## Glycine max LOC100805445 (Importin N-terminal domain-containing protein)

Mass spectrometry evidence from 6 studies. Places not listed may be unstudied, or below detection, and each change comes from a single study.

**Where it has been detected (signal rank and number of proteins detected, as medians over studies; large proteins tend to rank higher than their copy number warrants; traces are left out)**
radicle: #520 of 3100 (1 study)
alternative protein food: #1000 of 4300 (1 study)
leaf: #1500 of 7200 (1 study)
miso (microbial community with Glycine max): #670 of 1200 (1 study)
seed: #1600 of 3500 (1 study)
root: #2200 of 5500 (1 study)